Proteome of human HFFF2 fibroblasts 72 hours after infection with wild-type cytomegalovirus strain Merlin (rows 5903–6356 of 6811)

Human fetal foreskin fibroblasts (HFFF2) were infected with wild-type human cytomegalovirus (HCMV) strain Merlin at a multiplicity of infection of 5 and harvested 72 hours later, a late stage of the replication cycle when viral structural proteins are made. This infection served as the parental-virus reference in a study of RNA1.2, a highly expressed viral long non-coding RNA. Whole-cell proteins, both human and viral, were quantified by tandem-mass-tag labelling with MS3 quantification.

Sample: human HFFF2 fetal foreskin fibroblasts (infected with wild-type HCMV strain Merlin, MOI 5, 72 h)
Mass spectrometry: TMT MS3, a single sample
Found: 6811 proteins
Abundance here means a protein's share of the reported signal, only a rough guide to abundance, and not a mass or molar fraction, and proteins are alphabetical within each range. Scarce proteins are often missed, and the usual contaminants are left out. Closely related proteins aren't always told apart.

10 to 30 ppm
4-aminobutyrate aminotransferase, mitochondrial (ABAT); ATP-binding cassette sub-family A member 13 (ABCA13); Isobutyryl-CoA dehydrogenase, mitochondrial (ACAD8); Actin-related protein 5 (ACTR5); Disintegrin and metalloproteinase domain-containing protein 19 (ADAM19); Adipose-secreted signaling protein (ADISSP); Actin filament-associated protein 1-like 2 (AFAP1L2); Cytosolic carboxypeptidase 1 (AGTPBP1); RAC-beta serine/threonine-protein kinase (AKT2); Alpha-1,2-mannosyltransferase ALG9 (ALG9); N-acetylglucosamine-6-phosphate deacetylase (AMDHD2); Angiomotin-like protein 1 (AMOTL1); Angiopoietin-related protein 3 (ANGPTL3); Ankyrin repeat and IBR domain-containing protein 1 (ANKIB1); Ankyrin repeat domain-containing protein 40 (ANKRD40); AP-1 complex subunit gamma-like 2 (AP1G2); Amyloid beta precursor protein binding family B member 2 (APBB2).
Cotranscriptional regulator ARB2A (ARB2A); Rho guanine nucleotide exchange factor 5 (ARHGEF5); AT-rich interactive domain-containing protein 5B (ARID5B); ADP-ribosylation factor-like protein 6-interacting protein 6 (ARL6IP6); Arylsulfatase A (ARSA); Splicing regulator ARVCF (ARVCF); Putative Polycomb group protein ASXL2 (ASXL2); Cyclic AMP-dependent transcription factor ATF-7 (ATF7); Autophagy-related protein 13 (ATG13); Phospholipid-transporting ATPase IF (ATP11B); ATP synthase F(0) complex subunit f, mitochondrial (ATP5MF); Probable phospholipid-transporting ATPase IIB (ATP9B); ATP synthase mitochondrial F1 complex assembly factor 1 (ATPAF1); N-acetyllactosaminide beta-1,3-N-acetylglucosaminyltransferase 2 (B3GNT2); Bromo adjacent homology domain-containing 1 protein (BAHD1); Protein bicaudal C homolog 1 (BICC1); BRD4-interacting chromatin-remodeling complex-associated protein (BICRA).
Biogenesis of lysosome-related organelles complex 1 subunit 1 (BLOC1S1); Bridge-like lipid transfer protein family member 2 (BLTP2); Bridge-like lipid transfer protein family member 3A (BLTP3A); BLOC-1-related complex subunit 5 (BORCS5); BLOC-1-related complex subunit 6 (BORCS6); Peregrin (BRPF1); BTB/POZ domain-containing protein 8 (BTBD8); Uncharacterized protein C1orf122 (C1orf122); Complement C1s subcomponent (C1S); Voltage-dependent N-type calcium channel subunit alpha-1B (CACNA1B); CDK2-associated and cullin domain-containing protein 1 (CACUL1); Calcyphosin (CAPS); Caspase-2 (CASP2); Cerebral cavernous malformations 2 protein (CCM2); Cyclin-C (CCNC); Cyclin-D1-binding protein 1 (CCNDBP1); Centriolar coiled-coil protein of 110 kDa (CCP110).
M-phase inducer phosphatase 1 (CDC25A); Hsp90 co-chaperone Cdc37-like 1 (CDC37L1); Cdc42 effector protein 5 (CDC42EP5); Cyclin-dependent kinase 16 (CDK16); Centrosomal protein of 290 kDa (CEP290); Cocaine esterase (CES2); Cilia- and flagella-associated protein 36 (CFAP36); Serine/threonine-protein kinase Chk2 (CHEK2); E3 ubiquitin-protein ligase CHFR (CHFR); Choline kinase alpha (CHKA); Chromatin accessibility complex protein 1 (CHRAC1); Carbohydrate sulfotransferase 14 (CHST14); Chromosome transmission fidelity protein 18 homolog (CHTF18); Cx9C motif-containing protein 4 (CMC4); Nuclear envelope phosphatase-regulatory subunit 1 (CNEP1R1); CCR4-NOT transcription complex subunit 7 (CNOT7); Collagen alpha-3(V) chain (COL5A3).
Collagen alpha-1(VIII) chain (COL8A1); Ubiquinone biosynthesis monooxygenase COQ6, mitochondrial (COQ6); NADPH-dependent 3-demethoxyubiquinone 3-hydroxylase, mitochondrial (COQ7); Cryptochrome-1 (CRY1); Cryptochrome-2 (CRY2); Casein kinase I isoform alpha (CSNK1A1); Casein kinase I isoform gamma-2 (CSNK1G2); Cathepsin F (CTSF); Cathepsin K (CTSK); Cathepsin S (CTSS); Cullin-9 (CUL9); Plasma membrane ascorbate-dependent reductase CYBRD1 (CYBRD1); Ubiquitin carboxyl-terminal hydrolase CYLD (CYLD); Cytochrome P450 20A1 (CYP20A1); Cytohesin-2 (CYTH2); DDB1- and CUL4-associated factor 6 (DCAF6); DCN1-like protein 3 (DCUN1D3).
DNA damage-binding protein 2 (DDB2); Diacylglycerol kinase eta (DGKH); Diacylglycerol kinase zeta (DGKZ); Dehydrogenase/reductase SDR family member 1 (DHRS1); Probable ATP-dependent RNA helicase DHX34 (DHX34); Dickkopf-related protein 3 (DKK3); Dynein axonemal heavy chain 5 (DNAH5); DnaJ homolog subfamily B member 2 (DNAJB2); DnaJ homolog subfamily B member 9 (DNAJB9); DnaJ homolog subfamily C member 30, mitochondrial (DNAJC30); Zinc finger protein DPF3 (DPF3); Dolichol-phosphate mannosyltransferase subunit 3 (DPM3); Protein C-mannosyl-transferase DPY19L3 (DPY19L3); Dual serine/threonine and tyrosine protein kinase (DSTYK); Dystrobrevin alpha (DTNA); tRNA-dihydrouridine(16/17) synthase [NAD(P)(+)]-like (DUS1L); tRNA-dihydrouridine(20) synthase [NAD(P)+]-like (DUS2).
ER degradation-enhancing alpha-mannosidase-like protein 2 (EDEM2); Ephrin-B1 (EFNB1); Eukaryotic translation initiation factor 4E-binding protein 1 (EIF4EBP1); ELMO domain-containing protein 2 (ELMOD2); Autotaxin (ENPP2); Ectonucleoside triphosphate diphosphohydrolase 6 (ENTPD6); Ephrin type-A receptor 4 (EPHA4); Bifunctional epoxide hydrolase 2 (EPHX2); Glutamate-rich protein 1 (ERICH1); Exostosin-like 3 (EXTL3); Histone-lysine N-methyltransferase EZH1 (EZH1); Coagulation factor XIII A chain (F13A1); Fatty acid-binding protein, adipocyte (FABP4); Fatty acid desaturase 3 (FADS3); Glycosaminoglycan xylosylkinase (FAM20B); F-box/LRR-repeat protein 15 (FBXL15); F-box only protein 21 (FBXO21).
F-box only protein 42 (FBXO42); Forkhead-associated domain-containing protein 1 (FHAD1); Mitochondrial fission 1 protein (FIS1); Folliculin (FLCN); Formin-2 (FMN2); Forkhead box protein C2 (FOXC2); FERM domain-containing protein 8 (FRMD8); Fibroblast growth factor receptor substrate 2 (FRS2); Protein furry homolog (FRY); tRNA (cytidine(32)/guanosine(34)-2'-O)-methyltransferase (FTSJ1); Furin (FURIN); Frizzled-6 (FZD6); Polypeptide N-acetylgalactosaminyltransferase 5 (GALNT5); Guanidinoacetate N-methyltransferase (GAMT); Neuromodulin (GAP43); 2-amino-3-ketobutyrate coenzyme A ligase, mitochondrial (GCAT); Gem-associated protein 2 (GEMIN2).
GH3 domain-containing protein (GHDC); DNA replication complex GINS protein SLD5 (GINS4); Golgi-associated plant pathogenesis-related protein 1 (GLIPR2); Guanine nucleotide-binding protein subunit alpha-12 (GNA12); Guanine nucleotide-binding protein subunit beta-4 (GNB4); Golgin subfamily A member 7 (GOLGA7); GPALPP motifs-containing protein 1 (GPALPP1); Protein Aster-A (GRAMD1A); Beta-adrenergic receptor kinase 1 (GRK2); Glutathione S-transferase Mu 4 (GSTM4); GTP-binding protein 2 (GTPBP2); Factor VII-activating protease (HABP2); Very-long-chain (3R)-3-hydroxyacyl-CoA dehydratase 2 (HACD2); HAUS augmin-like complex subunit 3 (HAUS3); HAUS augmin-like complex subunit 7 (HAUS7); Histone deacetylase 3 (HDAC3); 5'-deoxynucleotidase HDDC2 (HDDC2).
Haloacid dehalogenase-like hydrolase domain-containing 5 (HDHD5); HEAT repeat-containing protein 6 (HEATR6); Protein HIRA (HIRA); GTPase HRas (HRAS); Non-homologous end joining factor IFFO1 (IFFO1); Intraflagellar transport protein 20 homolog (IFT20); Intraflagellar transport protein 25 homolog (IFT25); Insulin-like growth factor 2 (IGF2); Insulin-like growth factor-binding protein 3 (IGFBP3); Inositol 1,4,5-triphosphate receptor associated 1 (IRAG1); Interferon-stimulated gene 20 kDa protein (ISG20); Inositol-trisphosphate 3-kinase C (ITPKC); Protein Jade-3 (JADE3); Protein jagunal homolog 1 (JAGN1); Calcium-activated potassium channel subunit alpha-1 (KCNMA1); BTB/POZ domain-containing protein KCTD21 (KCTD21); BTB/POZ domain-containing protein KCTD3 (KCTD3).
Uncharacterized protein KIAA1671 (KIAA1671); Kinesin-like protein KIF7 (KIF7); Kelch domain-containing protein 4 (KLHDC4); Kelch-like protein 15 (KLHL15); Outer kinetochore KNL1 complex subunit KNL1 (KNL1); Lipid droplet assembly factor 1 (LDAF1); LIM domain-binding protein 1 (LDB1); LIM domain-binding protein 3 (LDB3); Leukemia inhibitory factor receptor (LIFR); Protein lin-9 homolog (LIN9); LIX1-like protein (LIX1L); Lysyl oxidase homolog 3 (LOXL3); Lymphocyte antigen 6E (LY6E); Ly6/PLAUR domain-containing protein 3 (LYPD3); LysM and putative peptidoglycan-binding domain-containing protein 1 (LYSMD1); LysM and putative peptidoglycan-binding domain-containing protein 2 (LYSMD2); Putative nucleotidyltransferase MAB21L1 (MAB21L1).
Macrophage immunometabolism regulator (MACIR); Alpha-mannosidase 2C1 (MAN2C1); Glycoprotein endo-alpha-1,2-mannosidase (MANEA); Mitogen-activated protein kinase kinase kinase 3 (MAP3K3); Serine/threonine-protein kinase MARK1 (MARK1); Methionine--tRNA ligase, mitochondrial (MARS2); Mitochondrial calcium uniporter regulator 1 (MCUR1); Mediator of RNA polymerase II transcription subunit 13 (MED13); Mediator of RNA polymerase II transcription subunit 18 (MED18); Protein MGARP (MGARP); E3 ubiquitin-protein ligase MIB2 (MIB2); Microphthalmia-associated transcription factor (MITF); Mixed lineage kinase domain-like protein (MLKL); Protein AF-10 (MLLT10); Melanophilin (MLPH); Methylmalonic aciduria type A protein, mitochondrial (MMAA); Interstitial collagenase (MMP1).
Protein MMS22-like (MMS22L); Methenyltetrahydrofolate synthase domain-containing protein (MTHFSD); Phosphatidylinositol-3,5-bisphosphate 3-phosphatase MTMR14 (MTMR14); N-alpha-acetyltransferase 40 (NAA40); Neurobeachin (NBEA); Neutrophil cytosol factor 2 (NCF2); SH2/SH3 adapter protein NCK1 (NCK1); Nuclear receptor coactivator 4 (NCOA4); Nuclear distribution protein nudE homolog 1 (NDE1); Arginine-hydroxylase NDUFAF5, mitochondrial (NDUFAF5); Nectin-3 (NECTIN3); Nucleolus and neural progenitor protein (NEPRO); Nuclear factor of activated T-cells, cytoplasmic 1 (NFATC1); NF-kappa-B inhibitor epsilon (NFKBIE); Tumor necrosis factor receptor superfamily member 16 (NGFR); NHS-like protein 3 (NHSL3); Nicotinamide/nicotinic acid mononucleotide adenylyltransferase 1 (NMNAT1).
BOS complex subunit NOMO2 (NOMO2); RNA-binding protein Nova-2 (NOVA2); Nephrocystin-3 (NPHP3); Neuronal pentraxin receptor (NPTXR); Nuclear receptor subfamily 2 group C member 2 (NR2C2); E3 SUMO-protein ligase NSE2 (NSMCE2); 8-oxo-dGDP phosphatase NUDT18 (NUDT18); Dehydrodolichyl diphosphate synthase complex subunit NUS1 (NUS1); Centriole and centriolar satellite protein OFD1 (OFD1); 2-oxoglutarate and iron-dependent oxygenase domain-containing protein 3 (OGFOD3); Olfactomedin-like protein 2A (OLFML2A); Olfactomedin-like protein 3 (OLFML3); Oxysterol-binding protein 2 (OSBP2); Oxidoreductase NAD-binding domain-containing protein 1 (OXNAD1); 3-oxoacyl-[acyl-carrier-protein] synthase, mitochondrial (OXSM); Pre-B-cell leukemia transcription factor 1 (PBX1); Programmed cell death protein 2 (PDCD2).
High affinity 3',5'-cyclic-AMP phosphodiesterase 7A (PDE7A); Peptide deformylase, mitochondrial (PDF); Platelet-derived growth factor receptor alpha (PDGFRA); Retrotransposon-derived protein PEG10 (PEG10); Peroxisomal membrane protein PEX16 (PEX16); Prefoldin subunit 4 (PFDN4); Pleckstrin homology-like domain family A member 1 (PHLDA1); GPI ethanolamine phosphate transferase 1 (PIGN); 1-phosphatidylinositol 4,5-bisphosphate phosphodiesterase delta-3 (PLCD3); Mismatch repair endonuclease PMS2 (PMS2); DNA polymerase alpha subunit B (POLA2); DNA polymerase theta (POLQ); Protein O-linked-mannose beta-1,4-N-acetylglucosaminyltransferase 2 (POMGNT2); Protein O-mannosyl-transferase 2 (POMT2); Protein phosphatase 1 regulatory subunit 14B (PPP1R14B); Protein kinase C epsilon type (PRKCE); Protein arginine N-methyltransferase 7 (PRMT7).
Peripherin (PRPH); Neurotrypsin (PRSS12); Proteasome subunit beta type-9 (PSMB9); Protein prenyltransferase alpha subunit repeat-containing protein 1 (PTAR1); Receptor-type tyrosine-protein phosphatase eta (PTPRJ); Pituitary tumor-transforming gene 1 protein-interacting protein (PTTG1IP); Pyridine nucleotide-disulfide oxidoreductase domain-containing protein 1 (PYROXD1); Ras-related protein Rab-27B (RAB27B); Rab9 effector protein with kelch motifs (RABEPK); DNA repair protein RAD51 homolog 1 (RAD51); Ras association domain-containing protein 2 (RASSF2); Ribokinase (RBKS); RNA-binding motif, single-stranded-interacting protein 3 (RBMS3); RNA binding motif protein, X-linked-like-1 (RBMXL1); RCC1 and BTB domain-containing protein 1 (RCBTB1); Retinol dehydrogenase 10 (RDH10); RAB6A-GEF complex partner protein 2 (RGP1).
2-iminobutanoate/2-iminopropanoate deaminase (RIDA); Ras and Rab interactor 1 (RIN1); Runt-related transcription factor 1 (RUNX1); RWD domain-containing protein 3 (RWDD3); Sphingomyelin synthase-related protein 1 (SAMD8); Secretory carrier-associated membrane protein 1 (SCAMP1); Sodium channel and clathrin linker 1 (SCLT1); Syndecan-1 (SDC1); Serologically defined colon cancer antigen 8 (SDCCAG8); Semaphorin-3F (SEMA3F); Secretion-regulating guanine nucleotide exchange factor (SERGEF); Sestrin-1 (SESN1); Sideroflexin-4 (SFXN4); SH2B adapter protein 1 (SH2B1); SH2 domain-containing adapter protein B (SHB); Protein SHQ1 homolog (SHQ1); Protein Shroom2 (SHROOM2).
Monocarboxylate transporter 8 (SLC16A2); Sodium- and chloride-dependent glycine transporter 1 (SLC6A9); Sodium/hydrogen exchanger 7 (SLC9A7); Slit homolog 2 protein (SLIT2); Alpha-1-syntrophin (SNTA1); Transcription factor Sp3 (SP3); Kinetochore protein Spc25 (SPC25); Protein Spindly (SPDL1); 28S rRNA (uridine-N(3))-methyltransferase (SPOUT1); Sterol regulatory element-binding protein 2 (SREBF2); Metalloreductase STEAP3 (STEAP3); Serine/threonine-protein kinase STK11 (STK11); SUN domain-containing ossification factor (SUCO); Transcription factor SPT20 homolog (SUPT20H); Rho GTPase-activating protein SYDE1 (SYDE1); Transcriptional adapter 1 (TADA1); Transgelin-3 (TAGLN3).
Protein TASOR 2 (TASOR2); TBC1 domain family member 22A (TBC1D22A); TBC1 domain family member 9 (TBC1D9); TRPM8 channel-associated factor 2 (TCAF2); T-complex protein 11-like protein 1 (TCP11L1); Tyrosine-protein kinase Tec (TEC); Transcription factor AP-2-alpha (TFAP2A); Transcription factor E3 (TFE3); Transforming growth factor beta receptor type 3 (TGFBR3); TIR domain-containing adapter molecule 1 (TICAM1); Mitochondrial import inner membrane translocase subunit Tim17-B (TIMM17B); Thymidine kinase 2, mitochondrial (TK2); Toll-like receptor 2 (TLR2); Transmembrane and coiled-coil domain-containing protein 4 (TMCO4); Transmembrane protein 143 (TMEM143); Transmembrane protein 184B (TMEM184B); Mechanosensitive cation channel TMEM63A (TMEM63A).
Transmembrane protein 65 (TMEM65); Two pore channel protein 1 (TPCN1); Tubulin polymerization-promoting protein family member 2 (TPPP2); TRAF3-interacting protein 1 (TRAF3IP1); TNF receptor-associated factor 5 (TRAF5); Trafficking protein particle complex subunit 10 (TRAPPC10); Trafficking protein particle complex subunit 13 (TRAPPC13); Tripartite motif-containing protein 59 (TRIM59); Transient receptor potential cation channel subfamily M member 4 (TRPM4); TSC22 domain family protein 3 (TSC22D3); Tetraspanin-3 (TSPAN3); Tetraspanin-6 (TSPAN6); 18S rRNA aminocarboxypropyltransferase (TSR3); Tetratricopeptide repeat protein 19, mitochondrial (TTC19); Transcription termination factor 1 (TTF1); Tubulin beta-1 chain (TUBB1); Tubulin beta-2B chain (TUBB2B).
Tubulin epsilon chain (TUBE1); S-adenosyl-L-methionine-dependent tRNA 4-demethylwyosine synthase TYW1 (TYW1); Ubiquitin-conjugating enzyme E2 A (UBE2A); Ubiquitin-protein ligase E3B (UBE3B); Ubiquitin-like protein 7 (UBL7); Ubiquitin domain-containing protein 2 (UBTD2); Ceramide glucosyltransferase (UGCG); BRCA1-A complex subunit RAP80 (UIMC1); Envelope glycoprotein O (UL74) from Human cytomegalovirus; Uracil phosphoribosyltransferase homolog (UPRT); Membrane glycoprotein US11 (US11) from Human cytomegalovirus; Ubiquitin carboxyl-terminal hydrolase 3 (USP3); UV radiation resistance-associated gene protein (UVRAG); Vasorin (VASN); Vascular endothelial growth factor C (VEGFC); Vacuolar protein sorting-associated protein 54 (VPS54); WASP homolog-associated protein with actin, membranes and microtubules (WHAMM).
Telomerase Cajal body protein 1 (WRAP53); Bifunctional 3'-5' exonuclease/ATP-dependent helicase WRN (WRN); YEATS domain-containing protein 2 (YEATS2); Protein YIPF3 (YIPF3); Splicing factor YJU2 (YJU2); Protein yippee-like 5 (YPEL5); Zinc finger CCCH domain-containing protein 8 (ZC3H8); Zinc finger E-box-binding homeobox 1 (ZEB1); Protein zer-1 homolog (ZER1); AN1-type zinc finger protein 2B (ZFAND2B); mRNA decay activator protein ZFP36L1 (ZFP36L1); mRNA decay activator protein ZFP36L2 (ZFP36L2); Zinc fingers and homeoboxes protein 2 (ZHX2); Zinc finger protein 143 (ZNF143); Zinc finger protein 217 (ZNF217); Zinc finger protein 512B (ZNF512B).

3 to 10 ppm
Lysosomal cobalamin transporter ABCD4 (ABCD4); Acyl-coenzyme A thioesterase 11 (ACOT11); Adenylate kinase isoenzyme 5 (AK5); Ankyrin-2 (ANK2); Anosmin-1 (ANOS1); Cysteine protease ATG4C (ATG4C); Ataxin-3 (ATXN3); Coiled-coil domain-containing protein 174 (CCDC174); Cerebellar degeneration-related protein 2 (CDR2); Centromere protein H (CENPH); Ceramide synthase 1 (CERS1); Chondroitin sulfate synthase 3 (CHSY3); Cip1-interacting zinc finger protein (CIZ1).
Cytoskeleton-associated protein 2-like (CKAP2L); Claudin domain-containing protein 1 (CLDND1); Ubiquinone biosynthesis protein COQ9, mitochondrial (COQ9); DNA-directed RNA polymerase III subunit RPC9 (CRCP); Di-N-acetylchitobiase (CTBS); Decorin (DCN); Deoxyribonuclease-1-like 1 (DNASE1L1); Endosome-associated-trafficking regulator 1 (ENTR1); EVI5-like protein (EVI5L); Exostosin-like 2 (EXTL2); Serine protease FAM111B (FAM111B); Protein FAM117B (FAM117B); Protein FAM241B (FAM241B).
Fermitin family homolog 3 (FERMT3); Protein adenylyltransferase FICD (FICD); Polyphosphoinositide phosphatase (FIG4); Forkhead box protein J2 (FOXJ2); Fucose-1-phosphate guanylyltransferase (FPGT); Guanine nucleotide-binding protein G(i) subunit alpha-1 (GNAI1); G patch domain-containing protein 1 (GPATCH1); Growth factor receptor-bound protein 10 (GRB10); Probable E3 ubiquitin-protein ligase HERC6 (HERC6); Interferon regulatory factor 7 (IRF7); Integral membrane protein 2B (ITM2B); KAT8 regulatory NSL complex subunit 2 (KANSL2); ER lumen protein-retaining receptor 3 (KDELR3).
GTPase KRas (KRAS); Latent-transforming growth factor beta-binding protein 2 (LTBP2); Mitogen-activated protein kinase kinase kinase 5 (MAP3K5); Mitogen-activated protein kinase 12 (MAPK12); MAP/microtubule affinity-regulating kinase 4 (MARK4); Multiple coagulation factor deficiency protein 2 (MCFD2); Multiple myeloma tumor-associated protein 2 (MMTAG2); Large ribosomal subunit protein uL18m (MRPL18); Neuronal calcium sensor 1 (NCS1); Acyl carrier protein, mitochondrial (NDUFAB1); Neuroguidin (NGDN); Nuclear receptor 2C2-associated protein (NR2C2AP); 5-cytosine rRNA methyltransferase NSUN4 (NSUN4).
Origin recognition complex subunit 6 (ORC6); Peptidyl-glycine alpha-amidating monooxygenase (PAM); PHD and RING finger domain-containing protein 1 (PHRF1); Phospholipid scramblase 3 (PLSCR3); PMS1 protein homolog 1 (PMS1); DNA polymerase delta subunit 3 (POLD3); Liprin-alpha-3 (PPFIA3); Paired mesoderm homeobox protein 1 (PRRX1); Peroxiredoxin-like 2C (PRXL2C); Glutaminyl-peptide cyclotransferase-like protein (QPCTL); Ras-related protein Rab-30 (RAB30); Regulator of G-protein signaling 19 (RGS19); RWD domain-containing protein 2B (RWDD2B).
S phase cyclin A-associated protein in the endoplasmic reticulum (SCAPER); Small EDRK-rich factor 2 (SERF2); SAGA-associated factor 29 (SGF29); Signal-induced proliferation-associated 1-like protein 3 (SIPA1L3); Proton-coupled zinc antiporter SLC30A9, mitochondrial (SLC30A9); Sorting nexin-29 (SNX29); Kinetochore protein Spc24 (SPC24); Signal peptidase complex subunit 1 (SPCS1); Dimethyladenosine transferase 1, mitochondrial (TFB1M); Protein timeless homolog (TIMELESS); Transmembrane and ubiquitin-like domain-containing protein 2 (TMUB2); Tumor necrosis factor receptor superfamily member 10C (TNFRSF10C); E3 ubiquitin-protein ligase TRIM36 (TRIM36).
UBA-like domain-containing protein 1 (UBALD1); Protein archease (ZBTB8OS); Zinc finger protein 703 (ZNF703).